# Interaction partners of phosphomimetic FOXL2 S101D versus wild-type FOXL2 in human KGN granulosa cells

Serine 101 lies in the DNA-recognition helix of the FOXL2 forkhead domain and is phosphorylated by protein kinase C in vitro. Replacing it with aspartate (S101D) mimics the negatively charged phosphorylated state and abolishes DNA binding. KGN granulosa-like cells expressing doxycycline-induced 3xFLAG-tagged S101D or wild-type FOXL2 were subjected to anti-FLAG pull-down and the co-purifying proteins compared.

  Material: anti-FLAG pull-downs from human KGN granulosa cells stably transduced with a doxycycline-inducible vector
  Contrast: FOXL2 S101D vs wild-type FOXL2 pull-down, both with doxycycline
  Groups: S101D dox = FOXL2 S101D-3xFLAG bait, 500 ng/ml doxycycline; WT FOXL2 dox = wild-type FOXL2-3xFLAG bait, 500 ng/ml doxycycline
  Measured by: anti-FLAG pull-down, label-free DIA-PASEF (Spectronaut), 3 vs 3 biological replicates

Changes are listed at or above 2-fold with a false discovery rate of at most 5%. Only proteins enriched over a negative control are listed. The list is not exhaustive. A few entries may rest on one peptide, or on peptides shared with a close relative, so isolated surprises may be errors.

Of 2535 proteins compared, none was higher and 83 lower in “S101D dox” than in “WT FOXL2 dox”.

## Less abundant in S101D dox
X-ray repair cross-complementing protein 5 (XRCC5) [P13010]: 100-fold, 3/3 agree; X-ray repair cross-complementing protein 6 (XRCC6) [P12956]: 82-fold, 3/3 agree; Lamina-associated polypeptide 2, isoform alpha (TMPO) [P42166]: 25-fold, 3/3 agree; Helicase-like transcription factor (HLTF) [Q14527]: 23-fold, 2/2 agree; Paired mesoderm homeobox protein 1 (PRRX1) [P54821]: 19-fold, 3/3 agree; Zinc finger protein 384 (ZNF384) [Q8TF68]: 17-fold, 3/3 agree; Steroidogenic factor 1 (NR5A1) [Q13285]: 16-fold, 2/2 agree; Syndecan-2 (SDC2) [P34741]: 15-fold, 3/3 agree; DNA-binding protein SATB2 (SATB2) [Q9UPW6]: 14-fold, 3/3 agree; Nuclear factor 1 B-type (NFIB) [O00712]: 13-fold, 3/3 agree.
Syndecan-4 (SDC4) [P31431]: 13-fold, 3/3 agree; Replication protein A 14 kDa subunit (RPA3) [P35244]: 11-fold, 3/3 agree; DNA topoisomerase 2-alpha (TOP2A) [P11388]: 10-fold, 3/3 agree; Transcriptional enhancer factor TEF-1 (TEAD1) [P28347]: 9.8-fold, 3/3 agree; Methyl-CpG-binding protein 2 (MECP2) [P51608]: 9.6-fold, 3/3 agree; UPF0461 protein C5orf24 (C5orf24) [Q7Z6I8]: 9.6-fold, 3/3 agree; Transcription factor MafG (MAFG) [O15525]: 9.3-fold, 3/3 agree; Zinc finger protein 362 (ZNF362) [Q5T0B9]: 9.2-fold, 2/2 agree; Replication protein A 32 kDa subunit (RPA2) [P15927]: 9.1-fold, 3/3 agree; Transcription factor JunD (JUND) [P17535]: 9.1-fold, 3/3 agree.
CCAAT/enhancer-binding protein beta (CEBPB) [P17676]: 8.8-fold, 3/3 agree; DNA ligase 3 (LIG3) [P49916]: 8.8-fold, 3/3 agree; DNA topoisomerase 2-beta (TOP2B) [Q02880]: 8.6-fold, 3/3 agree; Transcription factor A, mitochondrial (TFAM) [Q00059]: 8.5-fold, 3/3 agree; Nuclear factor 1 X-type (NFIX) [Q14938]: 8.3-fold, 3/3 agree; Runt-related transcription factor 1 (RUNX1) [Q01196]: 8.3-fold, 3/3 agree; Transcription factor MafF (MAFF) [Q9ULX9]: 8.1-fold, 3/3 agree; Poly [ADP-ribose] polymerase 1 (PARP1) [P09874]: 7.9-fold, 3/3 agree; Nuclear receptor subfamily 2 group C member 2 (NR2C2) [P49116]: 7.8-fold, 3/3 agree; FACT complex subunit SPT16 (SUPT16H) [Q9Y5B9]: 7.7-fold, 3/3 agree.
Nuclear factor 1 C-type (NFIC) [P08651]: 7.6-fold, 3/3 agree; High mobility group protein HMGI-C (HMGA2) [P52926]: 7.5-fold, 3/3 agree; Zinc finger CCHC domain-containing protein 10 (ZCCHC10) [Q8TBK6]: 7.4-fold, 2/2 agree; Replication protein A 70 kDa DNA-binding subunit (RPA1) [P27694]: 7.3-fold, 3/3 agree; Forkhead box protein K1 (FOXK1) [P85037]: 7.2-fold, 2/2 agree; ATPase family AAA domain-containing protein 2B (ATAD2B) [Q9ULI0]: 7.1-fold, 3/3 agree; Methyl-CpG-binding domain protein 1 (MBD1) [Q9UIS9]: 7-fold, 3/3 agree; Nucleolar transcription factor 1 (UBTF) [P17480]: 7-fold, 3/3 agree; Barrier-to-autointegration factor (BANF1) [O75531]: 7-fold, 3/3 agree; FACT complex subunit SSRP1 (SSRP1) [Q08945]: 6.9-fold, 3/3 agree.
Zinc finger protein 148 (ZNF148) [Q9UQR1]: 6.8-fold, 3/3 agree; Glypican-1 (GPC1) [P35052]: 6.3-fold, 3/3 agree; Fos-related antigen 2 (FOSL2) [P15408]: 6.1-fold, 3/3 agree; 1-phosphatidylinositol 4,5-bisphosphate phosphodiesterase beta-4 (PLCB4) [Q15147]: 6.1-fold, 3/3 agree; Remodeling and spacing factor 1 (RSF1) [Q96T23]: 6-fold, 3/3 agree; DNA repair protein XRCC1 (XRCC1) [P18887]: 6-fold, 3/3 agree; Nuclear factor 1 A-type (NFIA) [Q12857]: 5.8-fold, 3/3 agree; Syndecan-1 (SDC1) [P18827]: 5.6-fold, 3/3 agree; Histone H2A type 1-B/E (H2AC4/H2AC25) [P04908]: 5.6-fold, 3/3 agree; Methylosome subunit pICln (CLNS1A) [P54105]: 5.4-fold, 2/2 agree.
High mobility group protein HMG-I/HMG-Y (HMGA1) [P17096]: 5.3-fold, 3/3 agree; ATPase family AAA domain-containing protein 2 (ATAD2) [Q6PL18]: 5.3-fold, 3/3 agree; Homeobox protein cut-like 1 (CUX1) [P39880]: 5.2-fold, 2/2 agree; Transcription factor Jun (JUN) [P05412]: 5.2-fold, 3/3 agree; Zinc finger and BTB domain-containing protein 20 (ZBTB20) [Q9HC78]: 4.9-fold, 2/2 agree; Prelamin-A/C (LMNA) [P02545]: 4.7-fold, 3/3 agree; Collagen alpha-1(III) chain (COL3A1) [P02461]: 4.7-fold, 3/3 agree; Krueppel-like factor 2 (KLF2) [Q9Y5W3]: 4.6-fold, 3/3 agree; PH-interacting protein (PHIP) [Q8WWQ0]: 4.4-fold, 3/3 agree; LEM domain-containing protein 2 (LEMD2) [Q8NC56]: 4.3-fold, 3/3 agree.
Lipoamide acyltransferase component of branched-chain alpha-keto acid dehydrogenase complex, mitochondrial (DBT) [P11182]: 4.2-fold, 3/3 agree; Emerin (EMD) [P50402]: 4-fold, 3/3 agree; Chromodomain-helicase-DNA-binding protein 4 (CHD4) [Q14839]: 4-fold, 3/3 agree; Zinc finger homeobox protein 3 (ZFHX3) [Q15911]: 4-fold, 3/3 agree; Transcription factor Sp3 (SP3) [Q02447]: 3.9-fold, 3/3 agree; Cyclic AMP-responsive element-binding protein 3-like protein 1 (CREB3L1) [Q96BA8]: 3.7-fold, 3/3 agree; SWI/SNF-related matrix-associated actin-dependent regulator of chromatin subfamily A member 5 (SMARCA5) [O60264]: 3.7-fold, 3/3 agree; Myc-associated zinc finger protein (MAZ) [P56270]: 3.6-fold, 3/3 agree; Replication factor C subunit 1 (RFC1) [P35251]: 3.4-fold, 3/3 agree; Etoposide-induced protein 2.4 homolog (EI24) [O14681]: 3.4-fold, 3/3 agree.
Histone H2A type 2-C (H2AC20/H2AC18) [Q16777]: 3.2-fold, 3/3 agree; Vascular endothelial zinc finger 1 (VEZF1) [Q14119]: 3-fold, 3/3 agree; Dr1-associated corepressor (DRAP1) [Q14919]: 3-fold, 3/3 agree; UV excision repair protein RAD23 homolog B (RAD23B) [P54727]: 2.6-fold, 3/3 agree; Mothers against decapentaplegic homolog 3 (SMAD3) [P84022]: 2.5-fold, 3/3 agree; Gamma-interferon-inducible protein 16 (IFI16) [Q16666]: 2.3-fold, 3/3 agree.

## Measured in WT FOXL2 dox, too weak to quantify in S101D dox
Krueppel-like factor 3 (KLF3) [P57682]: 3/3 replicates; Forkhead box protein C1 (FOXC1) [Q12948]: 3/3 replicates; Zinc finger protein 740 (ZNF740) [Q8NDX6]: 3/3 replicates; Upstream stimulatory factor 1 (USF1) [P22415]: 3/3 replicates; Lethal(3)malignant brain tumor-like protein 2 (L3MBTL2) [Q969R5]: 3/3 replicates; Homeobox protein cut-like 2 (CUX2) [O14529]: 3/3 replicates; Serine/threonine-protein kinase VRK3 (VRK3) [Q8IV63]: 3/3 replicates.

Partners lost by S101D are dominated by DNA- and chromatin-associated proteins: the Ku heterodimer, RPA subunits, topoisomerases IIα and IIβ, PARP1, the Pol I factor UBTF and many transcription factors, including NR5A1, NFI family members, CEBPB and MAF proteins. This pattern fits a mutant that no longer engages DNA, since many of these contacts may form only on chromatin or be bridged by DNA. An aspartate substitution only approximates phosphorylation.